# TGGT1_292950 (Uncharacterized protein) in Toxoplasma gondii

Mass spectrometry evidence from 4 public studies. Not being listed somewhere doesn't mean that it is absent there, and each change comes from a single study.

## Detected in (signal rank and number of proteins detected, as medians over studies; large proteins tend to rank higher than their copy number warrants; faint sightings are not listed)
  tachyzoites: #980 of 4800 (2 studies, 830 to 1100)
  cultured cells: #1600 of 2600 (1 study)

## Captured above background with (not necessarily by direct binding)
  streptavidin pull-downs of biotinylated proteins from Toxoplasma gondii RH tachyzoites | TgTEP-TurboID vs wild type, 30 min biotin | 8.1× (n=3)